UCHL3 (Ubiquitinyl hydrolase 1), Canis lupus

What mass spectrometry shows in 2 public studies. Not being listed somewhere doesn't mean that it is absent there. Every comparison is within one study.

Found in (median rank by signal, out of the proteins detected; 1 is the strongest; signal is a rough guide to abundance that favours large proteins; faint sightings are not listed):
• SI-6 cells (Canis lupus familiaris with Influenza A virus)	#730 of 1300 (1 study)
• endothelial colony-forming cells	#1900 of 7200 (1 study)
• MDCK cells (Canis lupus familiaris with Influenza A virus)	#840 of 1300 (1 study)